CLPTM1, Putative lipid scramblase CLPTM1 in Homo sapiens (entries 1 to 283 of 850)

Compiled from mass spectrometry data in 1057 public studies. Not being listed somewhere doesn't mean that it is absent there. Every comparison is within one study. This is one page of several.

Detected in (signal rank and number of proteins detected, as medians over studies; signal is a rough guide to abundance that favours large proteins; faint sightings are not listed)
- Flp-In T-REx 293 cells	rank 590 of 8300 (1 study)
- A549-ACE2 cells (Homo sapiens with Severe acute respiratory syndrome-related coronavirus)	rank 540 of 5700 (1 study)
- OV231 cells	rank 660 of 7200 (1 study)
- PEO1 cells	rank 680 of 6300 (1 study)
- hepatic stellate cells	rank 710 of 6400 (1 study)
- tumor pericytes	rank 660 of 5600 (1 study)
- bile duct	rank 630 of 4600 (1 study)
- Huh7 cells (Homo sapiens with Severe acute respiratory syndrome coronavirus 2)	rank 840 of 7600 (1 study)
- iPSC-derived endothelial cells	rank 800 of 6700 (1 study)
- NCI-H660 cells	rank 950 of 9500 (1 study)
- liver sinusoidal endothelial cells	rank 840 of 6800 (1 study)
- cultured cancer cells	rank 950 of 8300 (1 study)
- TT cells	rank 950 of 8100 (1 study)
- urothelial tumor cells	rank 650 of 3700 (1 study)
- urothelial tumoroids	rank 680 of 3800 (1 study)
- Hs 578T cells	rank 830 of 5800 (1 study)
- A549-hACE2 cells	rank 900 of 6700 (1 study)
- A549 cells (Homo sapiens with Influenza B virus)	rank 820 of 5300 (1 study)
- A549-hACE2 cells (Homo sapiens with Severe acute respiratory syndrome coronavirus 2)	rank 930 of 6700 (1 study)
- bladder cancer cell lines	rank 810 of 4900 (1 study)
- SaOS-2 cells	rank 970 of 7000 (1 study)
- A549 cells (Homo sapiens with Human adenovirus C serotype 5)	rank 890 of 5600 (1 study)
- A549-ACE2 cells	rank 900 of 5700 (3 studies, 530 to 1800)
- Huh7 cells (Homo sapiens with MERS coronavirus)	rank 1000 of 6900 (1 study)
- OMM2.3 cells	rank 700 of 3300 (1 study)
- QBI-293 cells	rank 1000 of 7000 (1 study)
- EA.hy926 cells	rank 1100 of 7900 (2 studies, 520 to 1700)
- pancreatic stroma	rank 940 of 5300 (1 study)
- SUIT-2.028 cells	rank 550 of 1700 (1 study)
- AGS cells	rank 950 of 5300 (3 studies, 640 to 1700)
- A549 cells (Homo sapiens with Simian adenovirus Y25 with Severe acute respiratory syndrome coronavirus 2)	rank 1100 of 6400 (1 study)
- ERα-CALUX cells	rank 920 of 4700 (1 study)
- C-28/I2 cells	rank 830 of 3800 (1 study)
- A549 cells (Homo sapiens with Influenza A virus)	rank 1100 of 7100 (4 studies, 830 to 1500)
- MDA-MB-435 cells	rank 610 of 2000 (1 study)
- U-87 MG cells	rank 1200 of 7400 (3 studies, 410 to 1500)
- MRC-5 cells (Homo sapiens with Simian adenovirus Y25 with Severe acute respiratory syndrome coronavirus 2)	rank 1100 of 5900 (1 study)
- Huh7 cells	rank 1200 of 7200 (11 studies, middle half 910 to 1600)
- glioblastoma stem cells	rank 760 of 2900 (2 studies, 640 to 890)
- hepatic progenitor cells	rank 820 of 3400 (1 study)
- Huh7 cells (Homo sapiens with SARS coronavirus)	rank 1100 of 6500 (1 study)
- A673 cells	rank 1100 of 5900 (2 studies, 820 to 1400)
- HCCLM3 cells	rank 1100 of 5800 (1 study)
- glioblastoma primary cells	rank 810 of 3200 (1 study)
- 293T cells (Homo sapiens with Severe acute respiratory syndrome coronavirus 2)	rank 1300 of 7600 (1 study)
- Calu-3 cells	rank 1200 of 7400 (2 studies, 1100 to 1400)
- 293T cells	rank 1300 of 7600 (1 study)
- A549-ACE2 cells (Homo sapiens with Severe acute respiratory syndrome coronavirus 2)	rank 1100 of 5700 (3 studies, 600 to 1800)
- cultured adipocytes	rank 1100 of 6000 (1 study)
- HFF-1 cells (Homo sapiens with Human betaherpesvirus 5)	rank 1000 of 5100 (1 study)
- proximal tubular epithelial cells	rank 1200 of 6400 (1 study)
- NB1 cells	rank 1400 of 8300 (2 studies, 920 to 1800)
- LGG275 astrocytoma cells	rank 1100 of 5300 (1 study)
- A549 cells	rank 1200 of 6300 (28 studies, middle half 1100 to 1500)
- SK-MEL-28 cells	rank 1300 of 7000 (2 studies, 960 to 1600)
- cardiac microtissue	rank 890 of 3300 (1 study)
- H1944 cells	rank 800 of 2700 (1 study)
- granulosa cells	rank 980 of 4000 (4 studies, 410 to 1200)
- D283 Med cells	rank 1500 of 9600 (1 study)
- H1299 cells	rank 1300 of 7500 (2 studies, 1200 to 1400)
- LX-2 cells	rank 1300 of 7300 (2 studies, 940 to 1700)
- MFM223 and MDA-MB-231 cells	rank 1300 of 6900 (1 study)
- high-grade glioma	rank 1100 of 4600 (1 study)
- RERF-LC-KJ cells	rank 910 of 3300 (1 study)
- MNT-1 cells	rank 1200 of 5800 (2 studies, 620 to 1800)
- RCC4 cells	rank 1300 of 6300 (1 study)
- hepatocyte-like cells	rank 940 of 3300 (1 study)
- gastric cancer cell lines	rank 1400 of 7500 (1 study)
- podocytes	rank 900 of 2900 (1 study)
- circulating osteoprogenitor cells	rank 890 of 2900 (1 study)
- 451Lu cells	rank 1100 of 4000 (1 study)
- SCC-25 cells	rank 960 of 3300 (1 study)
- N/TERT-1 keratinocytes	rank 1400 of 6900 (1 study)
- JSQ-3 cells	rank 980 of 3300 (1 study)
- TEX cells	rank 1400 of 6800 (1 study)
- OE19 cells	rank 980 of 3200 (1 study)
- BJ fibroblasts	rank 870 of 2500 (1 study)
- BT40 cells	rank 1200 of 4600 (1 study)
- H1688 cells	rank 810 of 2200 (1 study)
- NCI-H929 cells	rank 1600 of 8500 (1 study)
- IMR-90 cells	rank 1500 of 7500 (1 study)
- K029A cells	rank 1400 of 6600 (1 study)
- umbilical vein endothelial cells	rank 1300 of 5600 (4 studies, 1000 to 2900)
- T-REx-293 cells	rank 1500 of 7100 (2 studies, 1100 to 1900)
- MKN45 cells	rank 880 of 2400 (1 study)
- microglia	rank 1500 of 7200 (1 study)
- bone marrow mesenchymal stem cells	rank 1300 of 5500 (2 studies, 1100 to 1500)
- hepatocytes	rank 1100 of 3500 (7 studies, 760 to 1700)
- tonsil	rank 1300 of 5000 (1 study)
- glioma stem cells	rank 1500 of 7000 (3 studies, 980 to 1900)
- kidney cortex	rank 1300 of 4600 (2 studies, 1100 to 1400)
- pancreatic β-like cell spheroids	rank 900 of 2400 (1 study)
- astrocytes	rank 1400 of 5600 (1 study)
- mesangial cells	rank 1500 of 6800 (1 study)
- Caco-2 cells	rank 1300 of 4900 (4 studies, 1100 to 1500)
- 3D bone model	rank 1100 of 3300 (1 study)
- sperm	rank 1300 of 5000 (4 studies, 1300 to 1800)
- U251 cells	rank 1400 of 5400 (3 studies, 1100 to 1900)
- astrocytes (Homo sapiens with Severe acute respiratory syndrome coronavirus 2)	rank 1400 of 5600 (1 study)
- astrocytes (Homo sapiens with Human immunodeficiency virus 1 with Severe acute respiratory syndrome coronavirus 2)	rank 1400 of 5600 (1 study)
- CD8+ CAR-T cells	rank 1500 of 6400 (1 study)
- low-grade serous ovarian cancer cells	rank 1100 of 3400 (1 study)
- MCF7 and T47D cells	rank 1600 of 7400 (1 study)
- BE(2)-C cells	rank 1600 of 7400 (1 study)
- Panc-1 cells	rank 1500 of 6600 (5 studies, 410 to 2700)
- Calu-3 cells (Homo sapiens with Severe acute respiratory syndrome coronavirus 2)	rank 1600 of 7400 (4 studies, 1200 to 2600)
- OV81.2 cells	rank 1600 of 7200 (1 study)
- HAP1 cells	rank 1600 of 7100 (10 studies, middle half 1100 to 2100)
- 1411H cells	rank 880 of 2100 (1 study)
- prefrontal cortex	rank 1800 of 8500 (1 study)
- CuFi-5 cells	rank 1200 of 3700 (1 study)
- Ishikawa cells	rank 1400 of 5400 (2 studies, 1300 to 1500)
- iPSC-derived astrocytes	rank 1600 of 6800 (4 studies, 840 to 2400)
- CD4+ T cells	rank 1700 of 7700 (2 studies, 810 to 2600)
- kidney tubulointerstitium	rank 1600 of 6800 (1 study)
- 1BR3-hTERT cells	rank 1700 of 7400 (1 study)
- soleus muscle	rank 1500 of 5800 (1 study)
- NCI-H2030 cells	rank 1500 of 5600 (2 studies, 730 to 2200)
- HEK293T cells (Homo sapiens with Human immunodeficiency virus 2)	rank 570 of 810 (1 study)
- LPS141 cells	rank 1600 of 6600 (1 study)
- SCC61 cells	rank 1200 of 3300 (1 study)
- HFF-1 cells (Homo sapiens with Monkeypox virus)	rank 1100 of 3000 (1 study)
- trophectoderm stem cells	rank 1100 of 3000 (1 study)
- retinal pigment epithelium	rank 1700 of 7100 (1 study)
- JJN-3 cells	rank 1900 of 8400 (1 study)
- hTERT-BJ-5ta fibroblasts	rank 990 of 2300 (1 study)
- SF188 cells	rank 1100 of 2800 (1 study)
- SNU-387 cells	rank 1600 of 6300 (2 studies, 800 to 2500)
- naive pluripotent stem cells	rank 1300 of 4300 (1 study)
- hepatocyte spheroids	rank 1200 of 3200 (3 studies, 1000 to 1500)
- cervical squamous cell carcinoma cells	rank 1600 of 6300 (1 study)
- Huh-7 Lunet cells	rank 1100 of 2700 (1 study)
- monocyte-derived macrophages	rank 1600 of 5700 (6 studies, 730 to 2700)
- HSMM-C3 cells	rank 1300 of 4100 (1 study)
- adipocytes	rank 1300 of 3700 (2 studies, 990 to 1500)
- placenta barrier model	rank 1700 of 7000 (1 study)
- cultured breast cell line	rank 1700 of 6900 (1 study)
- kidney tubular epithelial cells	rank 2000 of 9200 (1 study)
- KYSE-270 cells	rank 1900 of 8300 (1 study)
- cholangiocytes	rank 1800 of 7500 (1 study)
- valve interstitial cells	rank 1800 of 7600 (1 study)
- KBM-7 cells	rank 1800 of 7500 (1 study)
- KG-1a cells	rank 1600 of 6000 (1 study)
- MEG-01 cells	rank 1800 of 7300 (2 studies, 1400 to 2200)
- WM239A cells	rank 1800 of 7200 (1 study)
- blood outgrowth endothelial cells	rank 1900 of 8300 (1 study)
- NUGC-4 cells	rank 1000 of 2300 (1 study)
- pancreatic cancer cells	rank 1600 of 5900 (2 studies, 1400 to 1800)
- skeletal muscle	rank 1500 of 4900 (2 studies, 520 to 2500)
- dermal lymphatic endothelial cells	rank 1500 of 4600 (1 study)
- RD cells	rank 1900 of 7700 (2 studies, 1400 to 2400)
- HBEC3-KT cells	rank 1500 of 4600 (1 study)
- DU145 cells	rank 1700 of 6200 (2 studies, 1300 to 2100)
- OVCAR-3 cells	rank 2000 of 8700 (2 studies, 930 to 3100)
- bone marrow mesenchymal stromal cells	rank 1500 of 4800 (2 studies, 1300 to 1800)
- BT12 cells	rank 1100 of 2400 (1 study)
- HFF-1 cells	rank 1500 of 4700 (4 studies, 1100 to 2700)
- temporal artery	rank 1400 of 4200 (1 study)
- HLE-B3 cells	rank 1500 of 4600 (1 study)
- dermal microvascular endothelial cells	rank 1800 of 6700 (2 studies, 1800 to 1900)
- liver spheroids	rank 1400 of 3700 (2 studies, 670 to 2100)
- SKOV3-IP1 cells	rank 1800 of 6300 (1 study)
- PNT1A cells	rank 1600 of 5300 (1 study)
- MDA-MB-231 cells	rank 1600 of 4700 (31 studies, middle half 1400 to 2100)
- articular chondrocytes	rank 1900 of 7200 (1 study)
- SET-2 cells	rank 1700 of 5900 (1 study)
- glioblastoma cells	rank 1900 of 7200 (3 studies, 1100 to 1900)
- SK-MEL-2 cells	rank 1800 of 6600 (1 study)
- liver endothelial cells	rank 2100 of 8400 (1 study)
- brain endothelial cells	rank 2100 of 8500 (1 study)
- iPSC-derived cortical neurons	rank 1700 of 5500 (2 studies, 820 to 2500)
- HepAD38 cells	rank 1500 of 4400 (1 study)
- pericytes	rank 1800 of 6500 (1 study)
- trophoblast stem cells	rank 1600 of 5200 (2 studies, 1400 to 1900)
- THP-1 cells (Homo sapiens with Mycobacterium marinum)	rank 1300 of 3100 (1 study)
- Caco-2 cells (Homo sapiens with Severe acute respiratory syndrome coronavirus 2)	rank 1700 of 5200 (3 studies, 1400 to 1800)
- iPSC-derived neurons	rank 1900 of 6800 (6 studies, 1200 to 2500)
- UT-7 cells	rank 1800 of 5900 (1 study)
- MDA-MB-468 cells	rank 1700 of 5600 (5 studies, 1100 to 3200)
- A549 cells (Homo sapiens with Severe acute respiratory syndrome coronavirus 2)	rank 1400 of 3600 (3 studies, 980 to 2900)
- induced pluripotent stem cells	rank 2000 of 7200 (19 studies, middle half 1500 to 2300)
- HT-29 cells	rank 2000 of 7100 (6 studies, 1000 to 2400)
- kidney endothelial cells	rank 2100 of 8500 (1 study)
- myospheres	rank 1200 of 2500 (1 study)
- HFE145 cells	rank 1100 of 2400 (1 study)
- neuroepithelial stem cells	rank 1300 of 3200 (1 study)
- liver	rank 1600 of 4800 (17 studies, middle half 1300 to 2000)
- mature monocyte-derived dendritic cells (Homo sapiens with human herpesvirus 2)	rank 1500 of 3800 (1 study)
- MRC-5 cells	rank 1600 of 4700 (2 studies, 1100 to 2200)
- A431 cells	rank 1900 of 6200 (2 studies, 1800 to 1900)
- pancreatic ductal adenocarcinoma cells	rank 900 of 1400 (1 study)
- SCC13 cells	rank 1600 of 4400 (1 study)
- giant cell tumor of bone cells	rank 2000 of 7000 (1 study)
- HEK293 cells	rank 1800 of 6000 (44 studies, middle half 1400 to 2600)
- UM-UC-3 cells	rank 1500 of 4100 (2 studies, 1500 to 1600)
- HCT116 cells	rank 1800 of 5800 (27 studies, middle half 1500 to 2200)
- AC16 cells	rank 1900 of 6500 (2 studies, 1600 to 2200)
- lung tumor	rank 1800 of 5800 (2 studies, 1500 to 2100)
- CD4+ CAR-T cells	rank 1700 of 5100 (1 study)
- HEK293A cells	rank 1600 of 4400 (1 study)
- SNU-C5 cells (Homo sapiens with Escherichia coli)	rank 2300 of 9100 (1 study)
- MCF-7 cells	rank 1600 of 4600 (27 studies, middle half 1100 to 1900)
- HEK293 Flp-In cells	rank 2200 of 8400 (1 study)
- pancreatic stellate cells	rank 1600 of 4200 (1 study)
- SU.86.86 cells	rank 2100 of 7900 (1 study)
- lung endothelial cells	rank 2200 of 8500 (1 study)
- osteoblasts	rank 2000 of 7100 (1 study)
- olfactory mucosa	rank 1400 of 3300 (1 study)
- jejunal enterocytes	rank 1900 of 6200 (1 study)
- hTERT RPE-1 cells	rank 2100 of 7800 (2 studies, 1500 to 2800)
- bronchial epithelial cells (Homo sapiens with Severe acute respiratory syndrome-related coronavirus)	rank 1800 of 5400 (1 study)
- intestinal organoid monolayers (Homo sapiens with microbial community)	rank 1900 of 6300 (1 study)
- gingival fibroblasts (Homo sapiens with Human alphaherpesvirus 1)	rank 1800 of 5200 (1 study)
- DKFZ-BT66 cells	rank 1900 of 5700 (1 study)
- fibroblasts	rank 1900 of 5700 (6 studies, 830 to 3800)
- SNU-C5 cells	rank 2200 of 8000 (1 study)
- endometrial stromal cells	rank 880 of 1300 (1 study)
- brain microvascular endothelial cells	rank 1800 of 5100 (4 studies, 1600 to 2000)
- OCI-Ly1 cells	rank 2200 of 7900 (1 study)
- pluripotent stem cells	rank 1900 of 5600 (1 study)
- VM-Cub-1 cells	rank 1200 of 2400 (1 study)
- QH cells	rank 1500 of 3500 (1 study)
- HFFF-TERT fibroblasts (Homo sapiens with human cytomegalovirus)	rank 2100 of 7300 (1 study)
- Mono-Mac-6 cells	rank 1900 of 6000 (1 study)
- jejunal enteroids	rank 2000 of 6700 (1 study)
- dermal fibroblasts	rank 1900 of 5700 (9 studies, middle half 1000 to 2000)
- BT-20 cells	rank 1900 of 6000 (2 studies, 1800 to 2100)
- iPSC-derived microglia	rank 2000 of 6500 (3 studies, 1900 to 2700)
- ReN-derived astrocytes	rank 1200 of 2300 (1 study)
- macrophages	rank 1500 of 3600 (2 studies)
- cardiac endothelial cells	rank 2300 of 8400 (1 study)
- pericytes (Homo sapiens with Human immunodeficiency virus 1 with Severe acute respiratory syndrome coronavirus 2)	rank 2000 of 6500 (1 study)
- MCF10A cells	rank 2000 of 6800 (6 studies, 1500 to 3800)
- iPSC-derived macrophages	rank 1700 of 4500 (4 studies, 1000 to 2000)
- differentiated neurons	rank 1400 of 3200 (1 study)
- HSC-6 cells	rank 1400 of 3200 (1 study)
- skin organoid epidermis	rank 2100 of 7100 (1 study)
- olfactory neuroepithelial cells	rank 1400 of 2900 (1 study)
- fibroblasts (Homo sapiens with Murine respirovirus)	rank 2200 of 7300 (1 study)
- HGEK-16 gingival keratinocytes (Homo sapiens with Aggregatibacter aphrophilus with Aggregatibacter actinomycetemcomitans)	rank 1500 of 3300 (1 study)
- HGEK-16 gingival keratinocytes (Homo sapiens with Aggregatibacter actinomycetemcomitans)	rank 1500 of 3300 (1 study)
- HT-1080 cells	rank 1800 of 5000 (5 studies, 1300 to 2600)
- BJ-5ta cells	rank 2000 of 6400 (1 study)
- adrenal gland	rank 2000 of 6300 (3 studies, 1000 to 2300)
- Huh1 cells	rank 2000 of 5900 (2 studies, 1700 to 2200)
- bronchial epithelial cells (Homo sapiens with Severe acute respiratory syndrome coronavirus 2)	rank 1900 of 5400 (1 study)
- pericytes (Homo sapiens with Severe acute respiratory syndrome coronavirus 2)	rank 2100 of 6500 (1 study)
- pleura	rank 1900 of 5500 (1 study)
- MM6 cells	rank 2000 of 5900 (1 study)
- 1321N1 cells	rank 2700 of 11000 (1 study)
- SQ20B cells	rank 1500 of 3200 (1 study)
- SW1463 cells	rank 2400 of 8600 (1 study)
- skin fibroblasts	rank 1600 of 3900 (8 studies, middle half 1500 to 1800)
- NCI-H1650 cells	rank 1500 of 3300 (1 study)
- HUVEC	rank 2100 of 6300 (6 studies, 600 to 2800)
- BEAS-2B cells	rank 1900 of 5200 (2 studies, 1800 to 2000)
- primary hepatocytes	rank 1900 of 5400 (2 studies)
- RH36 cells	rank 1700 of 4300 (1 study)
- epithelial cells	rank 1400 of 2900 (1 study)
- HEL cells	rank 2000 of 5500 (1 study)
- HepG2 cells	rank 2100 of 6400 (18 studies, middle half 1400 to 2800)
- lung microvascular endothelial cells	rank 1800 of 4600 (1 study)
- PC-3 cells	rank 2000 of 5800 (10 studies, middle half 1300 to 2400)
- Caki-2 cells	rank 1500 of 3300 (1 study)
- HEK293T cells (Homo sapiens with Severe acute respiratory syndrome coronavirus 2)	rank 1900 of 5200 (1 study)
- A1847 cells	rank 1800 of 4400 (1 study)
- iPSC-derived cardiomyocyte differentiation culture	rank 1800 of 4400 (1 study)
- iPSC-derived cardiomyocytes	rank 1800 of 4600 (6 studies, 1400 to 2700)
- stratum corneum	rank 1600 of 3500 (1 study)
- SNU-423 cells	rank 2200 of 6600 (1 study)
- SiHa cells (Homo sapiens with Human papillomavirus type 16)	rank 1700 of 3900 (1 study)
- cerebral cortex	rank 2000 of 5600 (3 studies, 980 to 3700)
- HEK293T cells	rank 2000 of 5700 (35 studies, middle half 1600 to 2400)
- cancer-associated fibroblasts	rank 2200 of 6700 (2 studies, 2200 to 2300)
- Huh7 cells (Homo sapiens with Poliovirus)	rank 1100 of 1800 (1 study)
- OVCAR-8 cells	rank 2200 of 6300 (2 studies, 1800 to 2500)
- JHOC-5 cells	rank 2200 of 6900 (2 studies, 1400 to 3100)
- OE33 cells	rank 1800 of 4600 (2 studies, 1100 to 2500)
- GAMG cells	rank 2300 of 7000 (2 studies, 1700 to 2800)
- colorectal tumor	rank 2400 of 8000 (2 studies, 1800 to 3100)
- skin	rank 1900 of 4700 (5 studies, 1200 to 2800)
- HPAC cells	rank 2100 of 6100 (1 study)
- embryonic stem cells	rank 2300 of 7100 (6 studies, 940 to 3600)